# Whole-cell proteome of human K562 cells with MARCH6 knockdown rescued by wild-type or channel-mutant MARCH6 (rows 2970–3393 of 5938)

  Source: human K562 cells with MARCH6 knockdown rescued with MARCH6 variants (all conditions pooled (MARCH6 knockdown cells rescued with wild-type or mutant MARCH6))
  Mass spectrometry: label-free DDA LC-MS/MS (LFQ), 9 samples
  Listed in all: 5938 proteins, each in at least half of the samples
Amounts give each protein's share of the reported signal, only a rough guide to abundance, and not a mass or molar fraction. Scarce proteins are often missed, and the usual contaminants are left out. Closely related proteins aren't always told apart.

rank	gene	protein_name	share (ppm)	detected_in
2970	ACSS2	Acetyl-coenzyme A synthetase, cytoplasmic	47	9/9
2971	PRPSAP1	Phosphoribosyl pyrophosphate synthase-associated protein 1	47	9/9
2972	VPS41	Vacuolar protein sorting-associated protein 41 homolog	47	9/9
2973	MRPL22	Large ribosomal subunit protein uL22m	47	9/9
2974	IBA57	Iron-sulfur cluster assembly factor IBA57, mitochondrial	47	9/9
2975	DDX49	Probable ATP-dependent RNA helicase DDX49	47	9/9
2976	EXOSC1	Exosome complex component CSL4	47	9/9
2977	TJP1	Tight junction protein 1	47	9/9
2978	SKA1	SKA complex subunit 1	47	9/9
2979	SHTN1	Shootin-1	47	9/9
2980	RSRC1	Serine/Arginine-related protein 53	47	9/9
2981	EIF2AK2	Interferon-induced, double-stranded RNA-activated protein kinase	47	9/9
2982	MAZ	Myc-associated zinc finger protein	47	9/9
2983	CDC34	Ubiquitin-conjugating enzyme E2 R1	47	9/9
2984	MRPS21	Small ribosomal subunit protein bS21m	47	9/9
2985	FUNDC1	FUN14 domain-containing protein 1	47	9/9
2986	YLPM1	YLP motif-containing protein 1	47	9/9
2987	QNG1	Queuosine 5'-phosphate N-glycosylase/hydrolase	47	9/9
2988	FXR2	RNA-binding protein FXR2	47	9/9
2989	PI4KA	Phosphatidylinositol 4-kinase alpha	47	9/9
2990	PKN1	Serine/threonine-protein kinase N1	47	9/9
2991	PDRG1	p53 and DNA damage-regulated protein 1	47	9/9
2992	PAPOLA	Poly(A) polymerase alpha	47	9/9
2993	DDX10	Probable ATP-dependent RNA helicase DDX10	47	9/9
2994	YIPF5	Protein YIPF5	47	9/9
2995	MAGT1	Dolichyl-diphosphooligosaccharide--protein glycosyltransferase subunit MAGT1	47	9/9
2996	NELFE	Negative elongation factor E	47	9/9
2997	CUTC	Copper homeostasis protein cutC homolog	47	9/9
2998	QRICH1	Transcriptional regulator QRICH1	47	9/9
2999	EPHX1	Epoxide hydrolase 1	47	9/9
3000	EEF2K	Eukaryotic elongation factor 2 kinase	47	9/9
3001	WRNIP1	ATPase WRNIP1	47	9/9
3002	CHEK1	Serine/threonine-protein kinase Chk1	47	9/9
3003	ZNF512	Zinc finger protein 512	47	9/9
3004	MTHFS	5-formyltetrahydrofolate cyclo-ligase	47	9/9
3005	CAMK2G	Calcium/calmodulin-dependent protein kinase type II subunit gamma	46	9/9
3006	GSN	Gelsolin	46	9/9
3007	ACOX1	Peroxisomal acyl-coenzyme A oxidase 1	46	9/9
3008	UBE2Z	Ubiquitin-conjugating enzyme E2 Z	46	9/9
3009	CSNK1D	Casein kinase I isoform delta	46	9/9
3010	ISCU	Iron-sulfur cluster assembly enzyme ISCU	46	9/9
3011	VPS51	Vacuolar protein sorting-associated protein 51 homolog	46	9/9
3012	SH3GLB2	Endophilin-B2	46	9/9
3013	ATP6V1G1	V-type proton ATPase subunit G 1	46	9/9
3014	EMC4	ER membrane protein complex subunit 4	46	9/9
3015	RPF1	Ribosome production factor 1	46	9/9
3016	NSUN4	5-cytosine rRNA methyltransferase NSUN4	46	9/9
3017	XPNPEP3	Xaa-Pro aminopeptidase 3	46	9/9
3018	FAHD1	Oxaloacetate tautomerase FAHD1, mitochondrial	46	9/9
3019	FBXO6	F-box only protein 6	46	9/9
3020	MAP4K4	Mitogen-activated protein kinase kinase kinase kinase 4	46	9/9
3021	EED	Polycomb protein EED	46	9/9
3022	MRPL34	Large ribosomal subunit protein bL34m	46	9/9
3023	TOX4	TOX high mobility group box family member 4	46	9/9
3024	CDCA2	Cell division cycle-associated protein 2	46	9/9
3025	MPHOSPH6	M-phase phosphoprotein 6	46	7/9
3026	HIGD1A	HIG1 domain family member 1A, mitochondrial	46	9/9
3027	MCAM	Cell surface glycoprotein MUC18	46	9/9
3028	RAB9A	Ras-related protein Rab-9A	46	9/9
3029	SLC43A3	Equilibrative nucleobase transporter 1	46	9/9
3030	DUS3L	tRNA-dihydrouridine(47) synthase [NAD(P)(+)]-like	46	9/9
3031	LANCL2	LanC-like protein 2	46	9/9
3032	SPG11	Spatacsin	45	9/9
3033	RB1	Retinoblastoma-associated protein	45	9/9
3034	UPF3B	Regulator of nonsense transcripts 3B	45	9/9
3035	PEX19	Peroxisomal biogenesis factor 19	45	9/9
3036	ISY1	Pre-mRNA-splicing factor ISY1 homolog	45	9/9
3037	TRPV2	Transient receptor potential cation channel subfamily V member 2	45	9/9
3038	STAMBP	STAM-binding protein	45	9/9
3039	REPIN1	DNA-binding protein REPIN1	45	9/9
3040	PPP2R5E	Serine/threonine-protein phosphatase 2A 56 kDa regulatory subunit epsilon isoform	45	9/9
3041	SHMT1	Serine hydroxymethyltransferase, cytosolic	45	9/9
3042	RTN4IP1	NAD(P)H oxidoreductase RTN4IP1, mitochondrial	45	9/9
3043	Mgu	Uroporphyrinogen-III synthase	45	9/9
3044	RDH10	Retinol dehydrogenase 10	45	9/9
3045	ANAPC5	Anaphase-promoting complex subunit 5	45	9/9
3046	ASF1B	Histone chaperone ASF1B	45	9/9
3047	NIBAN1	Protein Niban 1	45	9/9
3048	WDR70	WD repeat-containing protein 70	45	9/9
3049	CHD1L	Chromodomain-helicase-DNA-binding protein 1-like	45	9/9
3050	CCNDBP1	Cyclin-D1-binding protein 1	45	9/9
3051	PPP4R2	Serine/threonine-protein phosphatase 4 regulatory subunit 2	45	9/9
3052	DCTD	Deoxycytidylate deaminase	45	9/9
3053	CLPTM1L	Lipid scramblase CLPTM1L	45	9/9
3054	UTP25	U3 small nucleolar RNA-associated protein 25 homolog	45	9/9
3055	ACAD9	Complex I assembly factor ACAD9, mitochondrial	45	9/9
3056	MAD1L1	Mitotic spindle assembly checkpoint protein MAD1	45	9/9
3057	PSAP	Prosaposin	45	9/9
3058	MRPS10	Small ribosomal subunit protein uS10m	45	9/9
3059	MRPL33	Large ribosomal subunit protein bL33m	45	9/9
3060	STXBP3	Syntaxin-binding protein 3	45	9/9
3061	POM121	Nuclear envelope pore membrane protein POM 121	45	9/9
3062	RALB	Ras-related protein Ral-B	45	9/9
3063	NBAS	NBAS subunit of NRZ tethering complex	45	9/9
3064	CDKN2AIP	CDKN2A-interacting protein	45	9/9
3065	RAB18	Ras-related protein Rab-18	45	9/9
3066	PPP2R5C	Serine/threonine-protein phosphatase 2A 56 kDa regulatory subunit gamma isoform	45	9/9
3067	GMFB	Glia maturation factor beta	45	9/9
3068	CKS2	Cyclin-dependent kinases regulatory subunit 2	45	9/9
3069	KRI1	Protein KRI1 homolog	45	9/9
3070	MLKL	Mixed lineage kinase domain-like protein	44	7/9
3071	CDK12	Cyclin-dependent kinase 12	44	9/9
3072	POLR1B	DNA-directed RNA polymerase I subunit RPA2	44	9/9
3073	RAB31	Ras-related protein Rab-31	44	9/9
3074	RIOK2	Serine/threonine-protein kinase RIO2	44	9/9
3075	CEP350	Centrosome-associated protein 350	44	9/9
3076	MIS18A	Protein Mis18-alpha	44	9/9
3077	DHODH	Dihydroorotate dehydrogenase (quinone), mitochondrial	44	9/9
3078	ALG8	Dolichyl pyrophosphate Glc1Man9GlcNAc2 alpha-1,3-glucosyltransferase	44	9/9
3079	PLOD1	Procollagen-lysine,2-oxoglutarate 5-dioxygenase 1	44	9/9
3080	STX4	Syntaxin-4	44	9/9
3081	CHMP3	Charged multivesicular body protein 3	44	9/9
3082	EARS2	Nondiscriminating glutamyl-tRNA synthetase EARS2, mitochondrial	44	9/9
3083	CDC23	Cell division cycle protein 23 homolog	44	9/9
3084	RNF20	E3 ubiquitin-protein ligase BRE1A	44	9/9
3085	VPS35L	VPS35 endosomal protein-sorting factor-like	44	9/9
3086	PIGT	GPI-anchor transamidase component PIGT	44	9/9
3087	MORC2	ATPase MORC2	44	9/9
3088	SPOUT1	28S rRNA (uridine-N(3))-methyltransferase	44	9/9
3089	SEC16A	Protein transport protein Sec16A	44	9/9
3090	TAOK3	Serine/threonine-protein kinase TAO3	44	9/9
3091	EP400	E1A-binding protein p400	44	9/9
3092	EI24	Etoposide-induced protein 2.4 homolog	44	9/9
3093	CENPF	Centromere protein F	44	9/9
3094	NXT1	NTF2-related export protein 1	44	9/9
3095	SLX9	Ribosome biogenesis protein SLX9 homolog	44	9/9
3096	PHC2	Polyhomeotic-like protein 2	44	9/9
3097	SLC25A32	Solute carrier family 25 member 32	44	9/9
3098	DCAF16	DDB1- and CUL4-associated factor 16	44	9/9
3099	ARAP1	Arf-GAP with Rho-GAP domain, ANK repeat and PH domain-containing protein 1	44	9/9
3100	COMMD8	COMM domain-containing protein 8	44	9/9
3101	RAB23	Ras-related protein Rab-23	43	9/9
3102	AHCTF1	Protein ELYS	43	9/9
3103	MNAT1	CDK-activating kinase assembly factor MAT1	43	9/9
3104	WDR48	WD repeat-containing protein 48	43	9/9
3105	MTMR6	Phosphatidylinositol-3,5-bisphosphate 3-phosphatase MTMR6	43	9/9
3106	AIFM2	Ferroptosis suppressor protein 1	43	9/9
3107	RIOX2	Ribosomal oxygenase 2	43	9/9
3108	CDK9	Cyclin-dependent kinase 9	43	9/9
3109	MRPL51	Large ribosomal subunit protein mL51	43	9/9
3110	GOSR1	Golgi SNAP receptor complex member 1	43	9/9
3111	TOE1	Target of EGR1 protein 1	43	9/9
3112	COMMD3-BMI1	Polycomb complex protein BMI-1	43	9/9
3113	MANF	Mesencephalic astrocyte-derived neurotrophic factor	43	9/9
3114	SPTAN1	Spectrin alpha chain, non-erythrocytic 1	43	9/9
3115	HSDL1	Inactive hydroxysteroid dehydrogenase-like protein 1	43	9/9
3116	EHD2	EH domain-containing protein 2	43	9/9
3117	TRAPPC5	Trafficking protein particle complex subunit 5	43	9/9
3118	ZCCHC3	Zinc finger CCHC domain-containing protein 3	43	9/9
3119	RNF40	E3 ubiquitin-protein ligase BRE1B	43	9/9
3120	HMG20A	High mobility group protein 20A	43	9/9
3121	GLMN	Glomulin	43	9/9
3122	ASCC3	Activating signal cointegrator 1 complex subunit 3	43	9/9
3123	TRAF2	TNF receptor-associated factor 2	43	9/9
3124	LSM14B	Protein LSM14 homolog B	43	9/9
3125	LZTFL1	Leucine zipper transcription factor-like protein 1	43	9/9
3126	SUPT4H1	Transcription elongation factor SPT4	43	9/9
3127	EXOC2	Exocyst complex component 2	43	9/9
3128	MRPS24	Small ribosomal subunit protein uS3m	43	9/9
3129	OXSM	3-oxoacyl-[acyl-carrier-protein] synthase, mitochondrial	43	9/9
3130	SLC25A10	Mitochondrial dicarboxylate carrier	43	9/9
3131	CCNT1	Cyclin-T1	43	9/9
3132	HAUS1	HAUS augmin-like complex subunit 1	43	9/9
3133	GNPNAT1	Glucosamine 6-phosphate N-acetyltransferase	43	9/9
3134	BRCC3	Lys-63-specific deubiquitinase BRCC36	43	9/9
3135	ABI1	Abl interactor 1	43	9/9
3136	RAD18	E3 ubiquitin-protein ligase RAD18	43	9/9
3137	ORC5	Origin recognition complex subunit 5	43	9/9
3138	C1orf50	Uncharacterized protein C1orf50	43	9/9
3139	SCAF11	Protein SCAF11	43	9/9
3140	BIRC6	Dual E2 ubiquitin-conjugating enzyme/E3 ubiquitin-protein ligase BIRC6	43	9/9
3141	NOP9	Nucleolar protein 9	43	9/9
3142	TUBB3	Tubulin beta-3 chain	43	9/9
3143	MINPP1	Multiple inositol polyphosphate phosphatase 1	42	9/9
3144	WRN	Bifunctional 3'-5' exonuclease/ATP-dependent helicase WRN	42	9/9
3145	CTSH	Pro-cathepsin H	42	9/9
3146	WASHC4	WASH complex subunit 4	42	9/9
3147	PPP1R8	Nuclear inhibitor of protein phosphatase 1	42	9/9
3148	DDX28	Probable ATP-dependent RNA helicase DDX28	42	9/9
3149	HPF1	Histone PARylation factor 1	42	9/9
3150	CHID1	Chitinase domain-containing protein 1	42	9/9
3151	TRMT6	tRNA (adenine(58)-N(1))-methyltransferase non-catalytic subunit TRM6	42	9/9
3152	IRF2BP1	Interferon regulatory factor 2-binding protein 1	42	9/9
3153	KIDINS220	Kinase D-interacting substrate of 220 kDa	42	9/9
3154	TM9SF4	Transmembrane 9 superfamily member 4	42	9/9
3155	KCNH2	Voltage-gated inwardly rectifying potassium channel KCNH2	42	9/9
3156	GOLGA7	Golgin subfamily A member 7	42	9/9
3157	RWDD1	RWD domain-containing protein 1	42	9/9
3158	ATL2	Atlastin-2	42	9/9
3159	ZWILCH	Protein zwilch homolog	42	9/9
3160	MAPKAPK2	MAP kinase-activated protein kinase 2	42	9/9
3161	GP1BB	Platelet glycoprotein Ib beta chain	42	9/9
3162	DMD	Dystrophin	42	9/9
3163	C8orf33	UPF0488 protein C8orf33	42	9/9
3164	BAG5	BAG family molecular chaperone regulator 5	42	9/9
3165	SCAF1	Splicing factor, arginine/serine-rich 19	42	9/9
3166	HDDC3	Guanosine-3',5'-bis(diphosphate) 3'-pyrophosphohydrolase MESH1	42	9/9
3167	INTS11	Integrator complex subunit 11	42	9/9
3168	EXOC5	Exocyst complex component 5	42	9/9
3169	RAB5B	Ras-related protein Rab-5B	42	9/9
3170	HERC4	Probable E3 ubiquitin-protein ligase HERC4	42	9/9
3171	MMAB	Corrinoid adenosyltransferase MMAB	42	9/9
3172	SDHD	Succinate dehydrogenase [ubiquinone] cytochrome b small subunit, mitochondrial	42	9/9
3173	ARL2BP	ADP-ribosylation factor-like protein 2-binding protein	42	9/9
3174	RABEPK	Rab9 effector protein with kelch motifs	42	9/9
3175	BRAP	BRCA1-associated protein	42	9/9
3176	NFYC	Nuclear transcription factor Y subunit gamma	42	9/9
3177	TNKS1BP1	182 kDa tankyrase-1-binding protein	42	9/9
3178	WIPI2	WD repeat domain phosphoinositide-interacting protein 2	42	9/9
3179	GNL3L	Guanine nucleotide-binding protein-like 3-like protein	42	9/9
3180	ADNP	Activity-dependent neuroprotector homeobox protein	42	9/9
3181	MTERF3	Transcription termination factor 3, mitochondrial	42	9/9
3182	TMTC3	Protein O-mannosyl-transferase TMTC3	42	9/9
3183	TRAF6	TNF receptor-associated factor 6	42	9/9
3184	KIAA1143	Uncharacterized protein KIAA1143	41	9/9
3185	SMARCD1	SWI/SNF-related matrix-associated actin-dependent regulator of chromatin subfamily D member 1	41	9/9
3186	EHD4	EH domain-containing protein 4	41	9/9
3187	ATP6AP1	V-type proton ATPase subunit S1	41	9/9
3188	JUP	Junction plakoglobin	41	9/9
3189	BABAM2	BRISC and BRCA1-A complex member 2	41	9/9
3190	ATAD2	ATPase family AAA domain-containing protein 2	41	9/9
3191	FAM118A	Protein FAM118A	41	9/9
3192	TSC1	Hamartin	41	8/9
3193	ABHD10	Palmitoyl-protein thioesterase ABHD10, mitochondrial	41	9/9
3194	RANBP6	Ran-binding protein 6	41	9/9
3195	RNASET2	Ribonuclease T2	41	9/9
3196	STK3	Serine/threonine-protein kinase 3	41	8/9
3197	GTF3C3	General transcription factor 3C polypeptide 3	41	9/9
3198	GTF2B	Transcription initiation factor IIB	41	9/9
3199	DNAJB4	DnaJ homolog subfamily B member 4	41	9/9
3200	PYGB	Glycogen phosphorylase, brain form	41	9/9
3201	SLC19A1	Reduced folate transporter	41	9/9
3202	CELF2	CUGBP Elav-like family member 2	41	9/9
3203	MTHFR	Methylenetetrahydrofolate reductase (NADPH)	41	9/9
3204	FKBP15	FK506-binding protein 15	41	9/9
3205	TXNL4A	Thioredoxin-like protein 4A	41	9/9
3206	TPM1	Tropomyosin alpha-1 chain	41	9/9
3207	GINS3	DNA replication complex GINS protein PSF3	41	9/9
3208	AKAP9	A-kinase anchor protein 9	41	9/9
3209	C5orf22	UPF0489 protein C5orf22	41	9/9
3210	CD58	Lymphocyte function-associated antigen 3	41	9/9
3211	C19orf53	Leydig cell tumor 10 kDa protein homolog	41	9/9
3212	NIPSNAP3A	Protein NipSnap homolog 3A	41	9/9
3213	GALK2	N-acetylgalactosamine kinase	41	9/9
3214	WDR55	WD repeat-containing protein 55	41	9/9
3215	INTS13	Integrator complex subunit 13	41	9/9
3216	EPS15L1	Epidermal growth factor receptor substrate 15-like 1	41	9/9
3217	COA3	Cytochrome c oxidase assembly factor 3 homolog, mitochondrial	41	9/9
3218	KIF21A	Kinesin-like protein KIF21A	41	9/9
3219	MCCC1	Methylcrotonoyl-CoA carboxylase subunit alpha, mitochondrial	41	9/9
3220	PTPMT1	Phosphatidylglycerophosphatase and protein-tyrosine phosphatase 1	41	9/9
3221	NADK2	NAD kinase 2, mitochondrial	41	9/9
3222	NT5DC2	5'-nucleotidase domain-containing protein 2	41	9/9
3223	TP53BP1	TP53-binding protein 1	41	9/9
3224	ZHX1	Zinc fingers and homeoboxes protein 1	41	9/9
3225	FBXO7	F-box only protein 7	40	9/9
3226	SLAIN2	SLAIN motif-containing protein 2	40	9/9
3227	EXOC3	Exocyst complex component 3	40	9/9
3228	YTHDF1	YTH domain-containing family protein 1	40	9/9
3229	CENPC	Centromere protein C	40	9/9
3230	RPAP1	RNA polymerase II-associated protein 1	40	9/9
3231	TBC1D5	TBC1 domain family member 5	40	9/9
3232	DCK	Deoxycytidine kinase	40	9/9
3233	OIP5	Protein Mis18-beta	40	9/9
3234	CENPV	Centromere protein V	40	9/9
3235	RAB3IL1	Guanine nucleotide exchange factor for Rab-3A	40	9/9
3236	SLC39A14	Metal cation symporter ZIP14	40	9/9
3237	SHC1	SHC-transforming protein 1	40	9/9
3238	STAU2	Double-stranded RNA-binding protein Staufen homolog 2	40	9/9
3239	PLBD2	Putative phospholipase B-like 2	40	9/9
3240	UFSP2	Ufm1-specific protease 2	40	9/9
3241	NOL8	Nucleolar protein 8	40	9/9
3242	ZNF598	E3 ubiquitin-protein ligase ZNF598	40	9/9
3243	GTF3C1	General transcription factor 3C polypeptide 1	40	9/9
3244	CRCP	DNA-directed RNA polymerase III subunit RPC9	40	9/9
3245	VIRMA	Protein virilizer homolog	40	9/9
3246	FAM3C	Protein FAM3C	40	9/9
3247	IKZF1	DNA-binding protein Ikaros	40	9/9
3248	PNKP	Bifunctional polynucleotide phosphatase/kinase	40	9/9
3249	MEA1	Male-enhanced antigen 1	40	9/9
3250	LRRC57	Leucine-rich repeat-containing protein 57	40	9/9
3251	CDC40	Pre-mRNA-processing factor 17	40	9/9
3252	INTS4	Integrator complex subunit 4	40	9/9
3253	CHUK	Inhibitor of nuclear factor kappa-B kinase subunit alpha	40	9/9
3254	BCAP29	B-cell receptor-associated protein 29	40	9/9
3255	COQ8A	Atypical kinase COQ8A, mitochondrial	40	9/9
3256	AAR2	Protein AAR2 homolog	40	9/9
3257	TMED4	Transmembrane emp24 domain-containing protein 4	39	9/9
3258	ME1	NADP-dependent malic enzyme	39	9/9
3259	UGDH	UDP-glucose 6-dehydrogenase	39	9/9
3260	MFN2	Mitofusin-2	39	9/9
3261	HMGCL	Hydroxymethylglutaryl-CoA lyase, mitochondrial	39	9/9
3262	ELP6	Elongator complex protein 6	39	9/9
3263	INTS5	Integrator complex subunit 5	39	9/9
3264	DHX8	ATP-dependent RNA helicase DHX8	39	9/9
3265	CUSTOS	Protein CUSTOS	39	9/9
3266	VAMP4	Vesicle-associated membrane protein 4	39	9/9
3267	TMOD1	Tropomodulin-1	39	9/9
3268	CBL	E3 ubiquitin-protein ligase CBL	39	9/9
3269	PINX1/SOX7	PIN2/TERF1-interacting telomerase inhibitor 1	39	9/9
3270	ATG5	Autophagy protein 5	39	9/9
3271	NUMB	Protein numb homolog	39	9/9
3272	FBXO22	F-box only protein 22	39	9/9
3273	ZFPL1	Zinc finger protein-like 1	39	9/9
3274	DLGAP5	Disks large-associated protein 5	39	9/9
3275	LIN28B	Protein lin-28 homolog B	39	9/9
3276	RINT1	RAD50-interacting protein 1	39	9/9
3277	HLTF	Helicase-like transcription factor	39	9/9
3278	DHRS7	Dehydrogenase/reductase SDR family member 7	39	9/9
3279	PHF10	PHD finger protein 10	39	8/9
3280	PRKAB1	5'-AMP-activated protein kinase subunit beta-1	39	9/9
3281	RBM5	RNA-binding protein 5	39	9/9
3282	USP3	Ubiquitin carboxyl-terminal hydrolase 3	39	9/9
3283	OTULIN	Ubiquitin thioesterase otulin	39	9/9
3284	PARP12	Protein mono-ADP-ribosyltransferase PARP12	39	9/9
3285	CBX4	E3 SUMO-protein ligase CBX4	39	9/9
3286	PIR	Pirin	39	9/9
3287	RNASEH2C	Ribonuclease H2 subunit C	39	9/9
3288	RBMXL1	RNA binding motif protein, X-linked-like-1	39	9/9
3289	FN3KRP	Ketosamine-3-kinase	39	9/9
3290	DNAJC17	DnaJ homolog subfamily C member 17	39	9/9
3291	LNPEP	Leucyl-cystinyl aminopeptidase	39	9/9
3292	DPP7	Dipeptidyl peptidase 2	39	9/9
3293	GRK6	G protein-coupled receptor kinase 6	39	9/9
3294	GALNT7	N-acetylgalactosaminyltransferase 7	38	9/9
3295	WAC	WW domain-containing adapter protein with coiled-coil	38	9/9
3296	STING1	Stimulator of interferon genes protein	38	9/9
3297	SYK	Tyrosine-protein kinase SYK	38	9/9
3298	CEP170	Centrosomal protein of 170 kDa	38	9/9
3299	PXK	PX domain-containing protein kinase-like protein	38	9/9
3300	RWDD4	RWD domain-containing protein 4	38	9/9
3301	WDR73	Integrator complex assembly factor WDR73	38	9/9
3302	BAZ2A	Bromodomain adjacent to zinc finger domain protein 2A	38	9/9
3303	RCSD1	CapZ-interacting protein	38	9/9
3304	INTS7	Integrator complex subunit 7	38	9/9
3305	BRD8	Bromodomain-containing protein 8	38	9/9
3306	ARL6IP5	PRA1 family protein 3	38	9/9
3307	SUMF2	Inactive C-alpha-formylglycine-generating enzyme 2	38	9/9
3308	DOCK11	Dedicator of cytokinesis protein 11	38	9/9
3309	UPF2	Regulator of nonsense transcripts 2	38	9/9
3310	VKORC1	Vitamin K epoxide reductase complex subunit 1	38	8/9
3311	PDXDC1	Pyridoxal-dependent decarboxylase domain-containing protein 1	38	9/9
3312	SHPK	Sedoheptulokinase	38	9/9
3313	NLRP2	NACHT, LRR and PYD domains-containing protein 2	38	9/9
3314	ADD3	Gamma-adducin	38	9/9
3315	CNOT11	CCR4-NOT transcription complex subunit 11	38	9/9
3316	TRIM56	E3 ubiquitin-protein ligase TRIM56	38	9/9
3317	SPART	Spartin	38	9/9
3318	SPRYD4	SPRY domain-containing protein 4	38	9/9
3319	DNAH5	Dynein axonemal heavy chain 5	38	9/9
3320	NFE2	Transcription factor NF-E2 45 kDa subunit	38	9/9
3321	THADA	tRNA (32-2'-O)-methyltransferase regulator THADA	38	9/9
3322	IKBKG	NF-kappa-B essential modulator	38	9/9
3323	NT5C2	Cytosolic purine 5'-nucleotidase	38	9/9
3324	CCZ1B/CCZ1	Vacuolar fusion protein CCZ1 homolog B	38	9/9
3325	TOLLIP	Toll-interacting protein	38	9/9
3326	DERPC	Decreased expression in renal and prostate cancer protein	38	9/9
3327	APOOL	MICOS complex subunit MIC27	38	9/9
3328	TUBGCP2	Gamma-tubulin complex component 2	38	9/9
3329	CHAC2	Glutathione-specific gamma-glutamylcyclotransferase 2	38	9/9
3330	ODR4	Protein odr-4 homolog	38	9/9
3331	MKRN2	E3 ubiquitin-protein ligase makorin-2	38	9/9
3332	PPP3R1	Calcineurin subunit B type 1	38	9/9
3333	SGTB	Small glutamine-rich tetratricopeptide repeat-containing protein beta	38	9/9
3334	WASHC2A	WASH complex subunit 2A	38	9/9
3335	ADPGK	ADP-dependent glucokinase	38	9/9
3336	DAXX	Death domain-associated protein 6	38	9/9
3337	GMEB1	Glucocorticoid modulatory element-binding protein 1	37	9/9
3338	GLE1	mRNA export factor GLE1	37	9/9
3339	PYCARD	Apoptosis-associated speck-like protein containing a CARD	37	9/9
3340	NSMCE2	E3 SUMO-protein ligase NSE2	37	9/9
3341	SEC24D	Protein transport protein Sec24D	37	9/9
3342	MED14	Mediator of RNA polymerase II transcription subunit 14	37	9/9
3343	CCDC137	Coiled-coil domain-containing protein 137	37	9/9
3344	EML2	Echinoderm microtubule-associated protein-like 2	37	9/9
3345	NUDT2	Bis(5'-nucleosyl)-tetraphosphatase [asymmetrical]	37	9/9
3346	GBF1	Golgi-specific brefeldin A-resistance guanine nucleotide exchange factor 1	37	9/9
3347	P4HA1	Prolyl 4-hydroxylase subunit alpha-1	37	9/9
3348	DDX55	ATP-dependent RNA helicase DDX55	37	9/9
3349	ANKRD17	Ankyrin repeat domain-containing protein 17	37	9/9
3350	GGA1	ADP-ribosylation factor-binding protein GGA1	37	9/9
3351	SPTLC2	Serine palmitoyltransferase 2	37	9/9
3352	MON2	Protein MON2 homolog	37	9/9
3353	SPG21	Maspardin	37	9/9
3354	EFL1	Elongation factor-like GTPase 1	37	9/9
3355	PHAX	Phosphorylated adapter RNA export protein	37	9/9
3356	TCF3	Transcription factor E2-alpha	37	9/9
3357	MICOS10	MICOS complex subunit MIC10	37	6/9
3358	NCAPG2	Condensin-2 complex subunit G2	37	9/9
3359	MPZL1	Myelin protein zero-like protein 1	37	9/9
3360	DCP1A	mRNA-decapping enzyme 1A	37	9/9
3361	BLOC1S3	Biogenesis of lysosome-related organelles complex 1 subunit 3	37	9/9
3362	XPO4	Exportin-4	37	9/9
3363	RNASEH2B	Ribonuclease H2 subunit B	37	9/9
3364	ZBTB8OS	Protein archease	37	9/9
3365	CMIP	C-Maf-inducing protein	37	9/9
3366	GMPPB	Mannose-1-phosphate guanylyltransferase catalytic subunit beta	37	9/9
3367	RING1	E3 ubiquitin-protein ligase RING1	37	9/9
3368	YTHDC2	3'-5' RNA helicase YTHDC2	37	9/9
3369	ZMYM4	Zinc finger MYM-type protein 4	37	9/9
3370	SLC1A4	Neutral amino acid transporter A	37	9/9
3371	GTF2E2	Transcription initiation factor IIE subunit beta	37	9/9
3372	UBP1	Upstream-binding protein 1	37	9/9
3373	TLE3	Transducin-like enhancer protein 3	37	9/9
3374	CAMLG	Guided entry of tail-anchored proteins factor CAMLG	37	9/9
3375	SLC7A6OS	Probable RNA polymerase II nuclear localization protein SLC7A6OS	37	9/9
3376	PRCP	Lysosomal Pro-X carboxypeptidase	37	9/9
3377	ZNF143	Zinc finger protein 143	37	9/9
3378	GOLIM4	Golgi integral membrane protein 4	37	9/9
3379	SP1	Transcription factor Sp1	37	9/9
3380	SMAD4	Mothers against decapentaplegic homolog 4	37	9/9
3381	ACBD3	Golgi resident protein GCP60	37	9/9
3382	VPS13C	Intermembrane lipid transfer protein VPS13C	37	9/9
3383	POLD3	DNA polymerase delta subunit 3	37	9/9
3384	TUT1	Speckle targeted PIP5K1A-regulated poly(A) polymerase	37	9/9
3385	MED20	Mediator of RNA polymerase II transcription subunit 20	37	9/9
3386	ARL6IP4	ADP-ribosylation factor-like protein 6-interacting protein 4	37	9/9
3387	YIPF3	Protein YIPF3	37	9/9
3388	METTL5	rRNA N(6)-adenosine-methyltransferase METTL5	37	9/9
3389	CNOT10	CCR4-NOT transcription complex subunit 10	37	9/9
3390	ERCC2	General transcription and DNA repair factor IIH helicase subunit XPD	36	9/9
3391	DTD1	D-aminoacyl-tRNA deacylase 1	36	9/9
3392	TUBGCP4	Gamma-tubulin complex component 4	36	9/9
3393	RPTOR	Regulatory-associated protein of mTOR	36	9/9